Tmed1, Transmembrane emp24 domain-containing protein 1 in Rattus norvegicus

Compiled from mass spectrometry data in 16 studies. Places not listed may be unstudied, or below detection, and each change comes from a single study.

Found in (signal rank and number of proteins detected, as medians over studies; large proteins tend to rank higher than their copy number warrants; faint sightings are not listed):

  kidney tubules  #1900 of 5900 (1 study)
  glomerulus  #2300 of 6200 (1 study)
  heart  #2500 of 5500 (4 studies, 810 to 4200)
  R28 cells  #2200 of 4200 (1 study)
  cardiomyocytes  #2300 of 4000 (1 study)
  primitive heart tube  #3100 of 7100 (1 study)
  bone marrow mesenchymal stromal cells  #3300 of 7300 (1 study)
  heart primordium  #3200 of 7200 (1 study)
  heart left ventricle  #2400 of 3900 (1 study)
  atrial cardiomyocytes  #3000 of 4400 (1 study)
  left ventricle  #3500 of 5400 (1 study)
  cultured neuronal cells  #3800 of 6300 (1 study)
  INS-1E cells  #4900 of 10000 (1 study)

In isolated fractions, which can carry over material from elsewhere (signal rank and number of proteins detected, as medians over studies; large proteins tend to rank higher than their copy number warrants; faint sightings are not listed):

  L6 myoblasts, membranes  #1200 of 6200 (1 study)
  INS-1E cells, membranes  #2700 of 9300 (1 study)

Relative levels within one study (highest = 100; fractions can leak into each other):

  fractions of INS-1E cells: membranes 100, whole 41, nucleus 21

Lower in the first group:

  angiotumoroid (tumor cells plus microvascular fragments) vs tumor cell spheroid, in angiotumoroids of primary rat breast tumor cells co-cultured with adipose-derived microvascular fragments in low-attachment culture vs spheroids of primary rat breast tumor cells grown in low-attachment culture: 1.5-fold (n=4)

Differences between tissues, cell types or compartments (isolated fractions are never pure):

  membrane fraction vs total lysate, in Rattus norvegicus INS-1E cells: 2-fold higher (n=3)
  nucleus vs total lysate, in Rattus norvegicus INS-1E cells: 1.9-fold lower (n=3)